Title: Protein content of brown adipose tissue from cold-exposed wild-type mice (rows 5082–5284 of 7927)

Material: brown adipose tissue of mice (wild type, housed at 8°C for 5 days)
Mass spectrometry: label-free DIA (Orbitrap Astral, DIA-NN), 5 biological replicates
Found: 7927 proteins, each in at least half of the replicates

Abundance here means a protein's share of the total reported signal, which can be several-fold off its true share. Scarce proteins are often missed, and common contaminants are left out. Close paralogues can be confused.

{"gene": "Wipf3", "share (ppm)": 1.8}
{"gene": "Mapk12", "share (ppm)": 1.8}
{"gene": "Cnot9", "share (ppm)": 1.8}
{"gene": "Dock2", "share (ppm)": 1.8}
{"gene": "Zbtb8os", "share (ppm)": 1.8}
{"gene": "FRRS1", "share (ppm)": 1.8}
{"gene": "Ylpm1", "share (ppm)": 1.8}
{"gene": "Rcsd1", "share (ppm)": 1.8}
{"gene": "Fut11", "share (ppm)": 1.8}
{"gene": "Syvn1", "share (ppm)": 1.8}
{"gene": "Cd48", "share (ppm)": 1.8}
{"gene": "Erg28", "share (ppm)": 1.8}
{"gene": "Rfc4", "share (ppm)": 1.8}
{"gene": "Znf326", "share (ppm)": 1.8}
{"gene": "Wipf1", "share (ppm)": 1.8}
{"gene": "Oxld1", "share (ppm)": 1.8}
{"gene": "Rnf31", "share (ppm)": 1.8}
{"gene": "Nelfb", "share (ppm)": 1.8}
{"gene": "Paip1", "share (ppm)": 1.8}
{"gene": "Pla2g12a", "share (ppm)": 1.8}
{"gene": "Wdfy2", "share (ppm)": 1.8}
{"gene": "Soat1", "share (ppm)": 1.8}
{"gene": "Dusp22", "share (ppm)": 1.7}
{"gene": "Atp1b2", "share (ppm)": 1.7}
{"gene": "Myo1f", "share (ppm)": 1.7}
{"gene": "Mettl17", "share (ppm)": 1.7}
{"gene": "Cd248", "share (ppm)": 1.7}
{"gene": "Ube2v2", "share (ppm)": 1.7}
{"gene": "Eif2ak2", "share (ppm)": 1.7}
{"gene": "Utp3", "share (ppm)": 1.7}
{"gene": "Aldh8a1", "share (ppm)": 1.7}
{"gene": "Zc3hc1", "share (ppm)": 1.7}
{"gene": "Rab23", "share (ppm)": 1.7}
{"gene": "Tk2", "share (ppm)": 1.7}
{"gene": "Ces2e", "share (ppm)": 1.7}
{"gene": "Hook1", "share (ppm)": 1.7}
{"gene": "Gatad2b", "share (ppm)": 1.7}
{"gene": "Wdr47", "share (ppm)": 1.7}
{"gene": "Dlc1", "share (ppm)": 1.7}
{"gene": "Trim72", "share (ppm)": 1.7}
{"gene": "Psmg2", "share (ppm)": 1.7}
{"gene": "Arhgef15", "share (ppm)": 1.7}
{"gene": "Gpr108", "share (ppm)": 1.7}
{"gene": "Arhgef10", "share (ppm)": 1.7}
{"gene": "Ciao2a", "share (ppm)": 1.7}
{"gene": "Mphosph6", "share (ppm)": 1.7}
{"gene": "Ythdc2", "share (ppm)": 1.7}
{"gene": "Cnot11", "share (ppm)": 1.7}
{"gene": "Synrg", "share (ppm)": 1.7}
{"gene": "Xpo4", "share (ppm)": 1.7}
{"gene": "Dcaf11", "share (ppm)": 1.7}
{"gene": "Ccdc91", "share (ppm)": 1.7}
{"gene": "Trim14", "share (ppm)": 1.7}
{"gene": "Shoc2", "share (ppm)": 1.7}
{"gene": "Mtrf1l", "share (ppm)": 1.7}
{"gene": "Heatr6", "share (ppm)": 1.7}
{"gene": "Khdc4", "share (ppm)": 1.7}
{"gene": "Otc", "share (ppm)": 1.7}
{"gene": "Ptrh1", "share (ppm)": 1.7}
{"gene": "Dusp28", "share (ppm)": 1.7}
{"gene": "Phykpl", "share (ppm)": 1.7}
{"gene": "Igfbp5", "share (ppm)": 1.7}
{"gene": "Ctu1", "share (ppm)": 1.7}
{"gene": "Axl", "share (ppm)": 1.7}
{"gene": "Mat1a", "share (ppm)": 1.7}
{"gene": "C9orf72", "share (ppm)": 1.7}
{"gene": "Nckap1l", "share (ppm)": 1.7}
{"gene": "Slc25a13", "share (ppm)": 1.7}
{"gene": "Vma12", "share (ppm)": 1.7}
{"gene": "Ints4", "share (ppm)": 1.7}
{"gene": "Erlin1", "share (ppm)": 1.7}
{"gene": "Adcy4", "share (ppm)": 1.7}
{"gene": "Efemp2", "share (ppm)": 1.7}
{"gene": "Cep131", "share (ppm)": 1.7}
{"gene": "Folr2", "share (ppm)": 1.7}
{"gene": "Adap2", "share (ppm)": 1.7}
{"gene": "Mcf2l", "share (ppm)": 1.7}
{"gene": "Lpxn", "share (ppm)": 1.7}
{"gene": "Pde7b", "share (ppm)": 1.7}
{"gene": "Reck", "share (ppm)": 1.7}
{"gene": "Etnk1", "share (ppm)": 1.7}
{"gene": "Utp6", "share (ppm)": 1.7}
{"gene": "Wapl", "share (ppm)": 1.6}
{"gene": "Extl3", "share (ppm)": 1.6}
{"gene": "Rgl2", "share (ppm)": 1.6}
{"gene": "Prkci", "share (ppm)": 1.6}
{"gene": "Eral1", "share (ppm)": 1.6}
{"gene": "Tbc1d2b", "share (ppm)": 1.6}
{"gene": "Camsap3", "share (ppm)": 1.6}
{"gene": "Saysd1", "share (ppm)": 1.6}
{"gene": "Chid1", "share (ppm)": 1.6}
{"gene": "Crnkl1", "share (ppm)": 1.6}
{"gene": "Cemip2", "share (ppm)": 1.6}
{"gene": "Pitpnm2", "share (ppm)": 1.6}
{"gene": "Plpp6", "share (ppm)": 1.6}
{"gene": "Srsf9", "share (ppm)": 1.6}
{"gene": "Phaf1", "share (ppm)": 1.6}
{"gene": "Metap1d", "share (ppm)": 1.6}
{"gene": "Sorl1", "share (ppm)": 1.6}
{"gene": "Eno2", "share (ppm)": 1.6}
{"gene": "Uri1", "share (ppm)": 1.6}
{"gene": "Arhgap27", "share (ppm)": 1.6}
{"gene": "Filip1", "share (ppm)": 1.6}
{"gene": "Tcaf2", "share (ppm)": 1.6}
{"gene": "Clec14a", "share (ppm)": 1.6}
{"gene": "Mcm7", "share (ppm)": 1.6}
{"gene": "Timm10b", "share (ppm)": 1.6}
{"gene": "Hal", "share (ppm)": 1.6}
{"gene": "Gk5", "share (ppm)": 1.6}
{"gene": "Dcaf6", "share (ppm)": 1.6}
{"gene": "Pitpnm1", "share (ppm)": 1.6}
{"gene": "Impact", "share (ppm)": 1.6}
{"gene": "Eef1akmt1", "share (ppm)": 1.6}
{"gene": "Tbl1xr1", "share (ppm)": 1.6}
{"gene": "Gpt2", "share (ppm)": 1.6}
{"gene": "Ago1", "share (ppm)": 1.6}
{"gene": "C5ar1", "share (ppm)": 1.6}
{"gene": "Heatr5b", "share (ppm)": 1.6}
{"gene": "Pgm2l1", "share (ppm)": 1.6}
{"gene": "Anapc4", "share (ppm)": 1.6}
{"gene": "Tmem165", "share (ppm)": 1.6}
{"gene": "Stbd1", "share (ppm)": 1.6}
{"gene": "Ptgis", "share (ppm)": 1.6}
{"gene": "Cherp", "share (ppm)": 1.6}
{"gene": "Tmem106a", "share (ppm)": 1.6}
{"gene": "Bloc1s3", "share (ppm)": 1.6}
{"gene": "Rcn1", "share (ppm)": 1.6}
{"gene": "Iglc3", "share (ppm)": 1.6}
{"gene": "Wdsub1", "share (ppm)": 1.6}
{"gene": "S1pr1", "share (ppm)": 1.6}
{"gene": "Ankrd27", "share (ppm)": 1.6}
{"gene": "Rnf14", "share (ppm)": 1.6}
{"gene": "Lrrc25", "share (ppm)": 1.6}
{"gene": "Osmr", "share (ppm)": 1.6}
{"gene": "Smug1", "share (ppm)": 1.6}
{"gene": "Il6st", "share (ppm)": 1.6}
{"gene": "Rhoq", "share (ppm)": 1.6}
{"gene": "Prkce", "share (ppm)": 1.6}
{"gene": "Gp1ba", "share (ppm)": 1.6}
{"gene": "Slc6a13", "share (ppm)": 1.6}
{"gene": "Rab3ip", "share (ppm)": 1.6}
{"gene": "Nt5c3b", "share (ppm)": 1.6}
{"gene": "Tmem259", "share (ppm)": 1.6}
{"gene": "Sirt4", "share (ppm)": 1.6}
{"gene": "Ubr3", "share (ppm)": 1.6}
{"gene": "Adcy5", "share (ppm)": 1.6}
{"gene": "Slc25a45", "share (ppm)": 1.5}
{"gene": "Rnf121", "share (ppm)": 1.5}
{"gene": "Als2", "share (ppm)": 1.5}
{"gene": "Gatad2a", "share (ppm)": 1.5}
{"gene": "Ube2g1", "share (ppm)": 1.5}
{"gene": "Oas1a", "share (ppm)": 1.5}
{"gene": "Gldn", "share (ppm)": 1.5}
{"gene": "Atp6v1f", "share (ppm)": 1.5}
{"gene": "Fam20b", "share (ppm)": 1.5}
{"gene": "Gpr89", "share (ppm)": 1.5}
{"gene": "Gimap1", "share (ppm)": 1.5}
{"gene": "Dennd5a", "share (ppm)": 1.5}
{"gene": "Nod1", "share (ppm)": 1.5}
{"gene": "Tbcel", "share (ppm)": 1.5}
{"gene": "Cetn2", "share (ppm)": 1.5}
{"gene": "Mtss1", "share (ppm)": 1.5}
{"gene": "Limk1", "share (ppm)": 1.5}
{"gene": "Q3TQI7", "share (ppm)": 1.5}
{"gene": "Ctc1", "share (ppm)": 1.5}
{"gene": "Q8BN57", "share (ppm)": 1.5}
{"gene": "Cdk2", "share (ppm)": 1.5}
{"gene": "Snx8", "share (ppm)": 1.5}
{"gene": "Mag", "share (ppm)": 1.5}
{"gene": "Igsf8", "share (ppm)": 1.5}
{"gene": "Rbpj", "share (ppm)": 1.5}
{"gene": "Pde4dip", "share (ppm)": 1.5}
{"gene": "Scaf8", "share (ppm)": 1.5}
{"gene": "Dbh", "share (ppm)": 1.5}
{"gene": "Lsm1", "share (ppm)": 1.5}
{"gene": "Mycbp", "share (ppm)": 1.5}
{"gene": "Slc2a8", "share (ppm)": 1.5}
{"gene": "Crmp1", "share (ppm)": 1.5}
{"gene": "Txlng", "share (ppm)": 1.5}
{"gene": "Lsm3", "share (ppm)": 1.5}
{"gene": "Arl6", "share (ppm)": 1.5}
{"gene": "B3galt6", "share (ppm)": 1.5}
{"gene": "Nup107", "share (ppm)": 1.5}
{"gene": "P33monox", "share (ppm)": 1.5}
{"gene": "Alox5", "share (ppm)": 1.5}
{"gene": "Gng11", "share (ppm)": 1.5}
{"gene": "Tmem209", "share (ppm)": 1.5}
{"gene": "Rin3", "share (ppm)": 1.5}
{"gene": "Ebf3", "share (ppm)": 1.5}
{"gene": "Hk3", "share (ppm)": 1.5}
{"gene": "Ctdspl", "share (ppm)": 1.5}
{"gene": "Tmem214", "share (ppm)": 1.5}
{"gene": "Bltp2", "share (ppm)": 1.5}
{"gene": "Smoc2", "share (ppm)": 1.5}
{"gene": "Pi16", "share (ppm)": 1.5}
{"gene": "Irgm2", "share (ppm)": 1.5}
{"gene": "Gorasp1", "share (ppm)": 1.5}
{"gene": "Npr2", "share (ppm)": 1.5}
{"gene": "Hdac3", "share (ppm)": 1.5}
{"gene": "Dock11", "share (ppm)": 1.5}
{"gene": "Pla2g6", "share (ppm)": 1.5}
{"gene": "Szt2", "share (ppm)": 1.5}
{"gene": "Col3a1", "share (ppm)": 1.5}